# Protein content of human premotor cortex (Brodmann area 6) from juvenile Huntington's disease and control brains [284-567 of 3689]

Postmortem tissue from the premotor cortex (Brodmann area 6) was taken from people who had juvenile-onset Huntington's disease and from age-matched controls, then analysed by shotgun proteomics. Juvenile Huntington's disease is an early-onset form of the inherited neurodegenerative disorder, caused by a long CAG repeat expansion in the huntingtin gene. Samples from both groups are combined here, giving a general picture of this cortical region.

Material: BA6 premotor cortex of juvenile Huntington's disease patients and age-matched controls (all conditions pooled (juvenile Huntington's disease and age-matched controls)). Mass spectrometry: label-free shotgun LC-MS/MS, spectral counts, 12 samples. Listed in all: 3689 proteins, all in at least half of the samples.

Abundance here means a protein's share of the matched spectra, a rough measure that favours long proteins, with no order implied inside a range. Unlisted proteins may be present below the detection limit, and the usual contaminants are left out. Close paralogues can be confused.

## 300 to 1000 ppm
Gene	Description
ABHD10	Palmitoyl-protein thioesterase ABHD10, mitochondrial
ACAA2	3-ketoacyl-CoA thiolase, mitochondrial
ACO1	Cytoplasmic aconitate hydratase
ACOT7	Cytosolic acyl coenzyme A thioester hydrolase
ACTR2	Actin-related protein 2
ACTR3B	Actin-related protein 3B
ADH5	Alcohol dehydrogenase class-3
AFG3L2	Mitochondrial inner membrane m-AAA protease component AFG3L2
AGL	Glycogen debranching enzyme
AHCY	Adenosylhomocysteinase
AHNAK2	Protein AHNAK2
AK1	Adenylate kinase isoenzyme 1
AK4	Adenylate kinase 4, mitochondrial
AK5	Adenylate kinase isoenzyme 5
AKR1B1	Aldo-keto reductase family 1 member B1
ALDH1A1	Aldehyde dehydrogenase 1A1
ALDH1L1	Cytosolic 10-formyltetrahydrofolate dehydrogenase
ALDH5A1	Succinate-semialdehyde dehydrogenase, mitochondrial
ALDH9A1	4-trimethylaminobutyraldehyde dehydrogenase
ANK3	Ankyrin-3
ANXA5	Annexin A5
AP2B1	AP-2 complex subunit beta
AP3D1	AP-3 complex subunit delta-1
APMAP	Adipocyte plasma membrane-associated protein
APOA1	Apolipoprotein A-I
APOE	Apolipoprotein E
ARHGDIA	Rho GDP-dissociation inhibitor 1
ARHGEF2	Rho guanine nucleotide exchange factor 2
ARPC1A	Actin-related protein 2/3 complex subunit 1A
ARPC2	Actin-related protein 2/3 complex subunit 2
ATIC	Bifunctional purine biosynthesis protein ATIC
ATP1A2	Sodium/potassium-transporting ATPase subunit alpha-2
ATP5F1C	ATP synthase F(1) complex subunit gamma, mitochondrial
ATP5PB	ATP synthase peripheral stalk subunit b, mitochondrial
ATP5PD	ATP synthase peripheral stalk subunit d, mitochondrial
ATP5PO	ATP synthase peripheral stalk subunit OSCP, mitochondrial
ATP6V0D1	V-type proton ATPase subunit d 1
ATP6V1D	V-type proton ATPase subunit D
ATP6V1G2	V-type proton ATPase subunit G 2
ATP8A1	Phospholipid-transporting ATPase IA
BCAS1	Breast carcinoma-amplified sequence 1
BGN	Biglycan
CA1	Carbonic anhydrase 1
CAB39	Calcium-binding protein 39
CADM2	Cell adhesion molecule 2
CAMK2B	Calcium/calmodulin-dependent protein kinase type II subunit beta
CAND1	Cullin-associated NEDD8-dissociated protein 1
CAPN1	Calpain-1 catalytic subunit
CAPZA2	F-actin-capping protein subunit alpha-2
CAPZB	F-actin-capping protein subunit beta
CARS1	Cysteine--tRNA ligase, cytoplasmic
CASKIN1	Caskin-1
CAT	Catalase
CCT6A	T-complex protein 1 subunit zeta
CCT7	T-complex protein 1 subunit eta
CDK5	Cyclin-dependent kinase 5
CEP170B	Centrosomal protein of 170 kDa protein B
CFL2	Cofilin-2
CHL1	Neural cell adhesion molecule L1-like protein
CLIC4	Chloride intracellular channel protein 4
CLIP2	CAP-Gly domain-containing linker protein 2
CLTB	Clathrin light chain B
CLU	Clusterin
CMPK1	UMP-CMP kinase
CNTNAP2	Contactin-associated protein-like 2
COL6A3	Collagen alpha-3(VI) chain
CORO1A	Coronin-1A
COX4I1	Cytochrome c oxidase subunit 4 isoform 1, mitochondrial
CPNE6	Copine-6
CRIP2	Cysteine-rich protein 2
CRYM	Ketimine reductase mu-crystallin
CRYZ	Quinone oxidoreductase
CSE1L	Exportin-2
CSNK2A1	Casein kinase II subunit alpha
CSRP1	Cysteine and glycine-rich protein 1
CTNND1	Catenin delta-1
CTSD	Cathepsin D
CTTN	Src substrate cortactin
CYB5R3	NADH-cytochrome b5 reductase 3
CYC1	Cytochrome c1, heme protein, mitochondrial
CYCS	Cytochrome c
CYRIB	CYFIP-related Rac1 interactor B
DARS1	Aspartate--tRNA ligase, cytoplasmic
DCLK1	Serine/threonine-protein kinase DCLK1
DDB1	DNA damage-binding protein 1
DHX9	ATP-dependent RNA helicase A
DLST	Dihydrolipoyllysine-residue succinyltransferase component of 2-oxoglutarate dehydrogenase complex, mitochondrial
DMXL2	DmX-like protein 2
DNAJA1	DnaJ homolog subfamily A member 1
DNAJC5	DnaJ homolog subfamily C member 5
DPP10	Inactive dipeptidyl peptidase 10
DYNC1I1	Cytoplasmic dynein 1 intermediate chain 1
DYNC1LI1	Cytoplasmic dynein 1 light intermediate chain 1
DYNC1LI2	Cytoplasmic dynein 1 light intermediate chain 2
ECHS1	Enoyl-CoA hydratase, mitochondrial
EEA1	Early endosome antigen 1
EEF1A1	Elongation factor 1-alpha 1
EEF1G	Elongation factor 1-gamma
EIF3A	Eukaryotic translation initiation factor 3 subunit A
EIF4A2	Eukaryotic initiation factor 4A-II
ENPP6	Glycerophosphocholine cholinephosphodiesterase ENPP6
EPHX1	Epoxide hydrolase 1
EPN1	Epsin-1
EPRS1	Bifunctional glutamate/proline--tRNA ligase
ERMN	Ermin
ESD	S-formylglutathione hydrolase
ETFB	Electron transfer flavoprotein subunit beta
FABP3	Fatty acid-binding protein, heart
FBXO2	F-box only protein 2
FGA	Fibrinogen alpha chain
FGB	Fibrinogen beta chain
FGG	Fibrinogen gamma chain
FKBP4	Peptidyl-prolyl cis-trans isomerase FKBP4
FTL	Ferritin light chain
GARS1	Glycine--tRNA ligase
GATD3	Glutamine amidotransferase-like class 1 domain-containing protein 3, mitochondrial
GDAP1	Ganglioside-induced differentiation-associated protein 1
GNAQ	Guanine nucleotide-binding protein G(q) subunit alpha
GNAS	Guanine nucleotide-binding protein G(s) subunit alpha isoforms short
GNAZ	Guanine nucleotide-binding protein G(z) subunit alpha
GPRIN1	G protein-regulated inducer of neurite outgrowth 1
GRHPR	Glyoxylate reductase/hydroxypyruvate reductase
GRIA2	Glutamate receptor 2
GSR	Glutathione reductase, mitochondrial
GSS	Glutathione synthetase
GSTM2	Glutathione S-transferase Mu 2
GSTM3	Glutathione S-transferase Mu 3
GSTP1	Glutathione S-transferase P
H4C1	Histone H4
HAGH	Hydroxyacylglutathione hydrolase, mitochondrial
HAPLN1	Hyaluronan and proteoglycan link protein 1
HINT1	Adenosine 5'-monophosphoramidase HINT1
HNRNPA1	Heterogeneous nuclear ribonucleoprotein A1
HNRNPA3	Heterogeneous nuclear ribonucleoprotein A3
HNRNPK	Heterogeneous nuclear ribonucleoprotein K
HNRNPL	Heterogeneous nuclear ribonucleoprotein L
HNRNPM	Heterogeneous nuclear ribonucleoprotein M
HNRNPR	Heterogeneous nuclear ribonucleoprotein R
HNRNPU	Heterogeneous nuclear ribonucleoprotein U
HOMER1	Homer protein homolog 1
HPCAL1	Hippocalcin-like protein 1
HPRT1	Hypoxanthine-guanine phosphoribosyltransferase
HSD17B4	Peroxisomal multifunctional enzyme type 2
HSPA8	Heat shock cognate 71 kDa protein
HUWE1	E3 ubiquitin-protein ligase HUWE1
IARS2	Isoleucine--tRNA ligase, mitochondrial
ICAM5	Intercellular adhesion molecule 5
IDH3G	Isocitrate dehydrogenase [NAD] subunit gamma, mitochondrial
ILF3	Interleukin enhancer-binding factor 3
IRGQ	Immunity-related GTPase family Q protein
ITPR1	Inositol 1,4,5-trisphosphate-gated calcium channel ITPR1
ITSN1	Intersectin-1
KCNAB2	Voltage-gated potassium channel subunit beta-2
KHSRP	Far upstream element-binding protein 2
KIF1A	Kinesin-like protein KIF1A
LAMB2	Laminin subunit beta-2
LAMC1	Laminin subunit gamma-1
LANCL1	Glutathione S-transferase LANCL1
LAP3	Cytosol aminopeptidase
LASP1	LIM and SH3 domain protein 1
LGALS1	Galectin-1
LRP1	Prolow-density lipoprotein receptor-related protein 1
LRRC47	Leucine-rich repeat-containing protein 47
LSAMP	Limbic system-associated membrane protein
MAP2K1	Dual specificity mitogen-activated protein kinase kinase 1
MAPRE2	Microtubule-associated protein RP/EB family member 2
MAPRE3	Microtubule-associated protein RP/EB family member 3
ME1	NADP-dependent malic enzyme
ME3	NADP-dependent malic enzyme, mitochondrial
MSN	Moesin
MT-CO2	Cytochrome c oxidase subunit 2
MTCH2	Mitochondrial carrier homolog 2
MTHFD1	C-1-tetrahydrofolate synthase, cytoplasmic
MYH11	Myosin-11
NAPA	Alpha-soluble NSF attachment protein
NAPG	Gamma-soluble NSF attachment protein
NARS1	Asparagine--tRNA ligase, cytoplasmic
NCAM1	Neural cell adhesion molecule 1
NDRG1	Protein NDRG1
NDUFA10	NADH dehydrogenase [ubiquinone] 1 alpha subcomplex subunit 10, mitochondrial
NDUFS3	NADH dehydrogenase [ubiquinone] iron-sulfur protein 3, mitochondrial
NEGR1	Neuronal growth regulator 1
NHERF1	Na(+)/H(+) exchange regulatory cofactor NHE-RF1
NIPSNAP1	Protein NipSnap homolog 1
NPTN	Neuroplastin
NTM	Neurotrimin
OGT	UDP-N-acetylglucosamine--peptide N-acetylglucosaminyltransferase 110 kDa subunit
OPCML	Opioid-binding protein/cell adhesion molecule
OTUB1	Ubiquitin thioesterase OTUB1
OXR1	Oxidation resistance protein 1
PACS1	Phosphofurin acidic cluster sorting protein 1
PADI2	Protein-arginine deiminase type-2
PAFAH1B1	Platelet-activating factor acetylhydrolase IB subunit beta
PAFAH1B2	Platelet-activating factor acetylhydrolase IB subunit alpha2
PAICS	Bifunctional phosphoribosylaminoimidazole carboxylase/phosphoribosylaminoimidazole succinocarboxamide synthetase
PCBP1	Poly(rC)-binding protein 1
PCCA	Propionyl-CoA carboxylase alpha chain, mitochondrial
PDHX	Pyruvate dehydrogenase protein X component, mitochondrial
PDXK	Pyridoxal kinase
PDXP	Chronophin
PEA15	Astrocytic phosphoprotein PEA-15
PGD	6-phosphogluconate dehydrogenase, decarboxylating
PHB1	Prohibitin 1
PHB2	Prohibitin-2
PHF24	PHD finger protein 24
PHGDH	D-3-phosphoglycerate dehydrogenase
PHYHIPL	Phytanoyl-CoA hydroxylase-interacting protein-like
PI4KA	Phosphatidylinositol 4-kinase alpha
PIP4K2B	Phosphatidylinositol 5-phosphate 4-kinase type-2 beta
PIP5K1C	Phosphatidylinositol 4-phosphate 5-kinase type-1 gamma
PLXNA1	Plexin-A1
PLXNA4	Plexin-A4
PPIB	Peptidyl-prolyl cis-trans isomerase B
PPP1R7	Protein phosphatase 1 regulatory subunit 7
PPP2R2A	Serine/threonine-protein phosphatase 2A 55 kDa regulatory subunit B alpha isoform
PPP2R5D	Serine/threonine-protein phosphatase 2A 56 kDa regulatory subunit delta isoform
PRDX3	Thioredoxin-dependent peroxide reductase, mitochondrial
PRKAR2B	cAMP-dependent protein kinase type II-beta regulatory subunit
PRKDC	DNA-dependent protein kinase catalytic subunit
PSAT1	Phosphoserine aminotransferase
PURA	Transcriptional activator protein Pur-alpha
RAB14	Ras-related protein Rab-14
RAB2A	Ras-related protein Rab-2A
RAB3C	Ras-related protein Rab-3C
RAB7A	Ras-related protein Rab-7a
RAC1	Ras-related C3 botulinum toxin substrate 1
RPL3	Large ribosomal subunit protein uL3
RPL4	Large ribosomal subunit protein uL4
RPS3	Small ribosomal subunit protein uS3
RPS4X	Small ribosomal subunit protein eS4, X isoform
RTCB	RNA-splicing ligase RtcB homolog
RUFY3	Protein RUFY3
RYR2	Ryanodine receptor 2
SBF1	Myotubularin-related protein 5
SCN2A	Sodium channel protein type 2 subunit alpha
SDHB	Succinate dehydrogenase [ubiquinone] iron-sulfur subunit, mitochondrial
SEPTIN3	Neuronal-specific septin-3
SEPTIN4	Septin-4
SFXN1	Sideroflexin-1
SFXN3	Sideroflexin-3
SGIP1	SH3-containing GRB2-like protein 3-interacting protein 1
SH3GLB2	Endophilin-B2
SKP1	S-phase kinase-associated protein 1
SLC12A2	Solute carrier family 12 member 2
SLC17A7	Vesicular glutamate transporter 1
SLC25A22	Mitochondrial glutamate carrier 1
SLC25A3	Solute carrier family 25 member 3
SLC4A4	Electrogenic sodium bicarbonate cotransporter 1
SNCG	Gamma-synuclein
SOD1	Superoxide dismutase [Cu-Zn]
STMN1	Stathmin
SUCLG1	Succinate--CoA ligase [ADP/GDP-forming] subunit alpha, mitochondrial
SV2B	Synaptic vesicle glycoprotein 2B
SYP	Synaptophysin
TAGLN	Transgelin
TAGLN3	Transgelin-3
TALDO1	Transaldolase
TBCD	Tubulin-specific chaperone D
TMOD2	Tropomodulin-2
TOM1L2	TOM1-like protein 2
TPPP	Tubulin polymerization-promoting protein
TPT1	Translationally-controlled tumor protein
TRAP1	Heat shock protein 75 kDa, mitochondrial
TWF2	Twinfilin-2
UBE2O	(E3-independent) E2 ubiquitin-conjugating enzyme
UQCRFS1	Cytochrome b-c1 complex subunit Rieske, mitochondrial
USO1	General vesicular transport factor p115
USP9X	Ubiquitin carboxyl-terminal hydrolase 9X
VAMP2	Vesicle-associated membrane protein 2
VAPA	Vesicle-associated membrane protein-associated protein A
VAPB	Vesicle-associated membrane protein-associated protein B/C
VAT1	Synaptic vesicle membrane protein VAT-1 homolog
VCL	Vinculin
VDAC2	Non-selective voltage-gated ion channel VDAC2
VDAC3	Non-selective voltage-gated ion channel VDAC3
WARS1	Tryptophan--tRNA ligase, cytoplasmic
WDR47	WD repeat-containing protein 47
XPO1	Exportin-1
XRCC5	X-ray repair cross-complementing protein 5
XRCC6	X-ray repair cross-complementing protein 6
YARS1	Tyrosine--tRNA ligase, cytoplasmic
YWHAB	14-3-3 protein beta/alpha
YWHAH	14-3-3 protein eta
YWHAQ	14-3-3 protein theta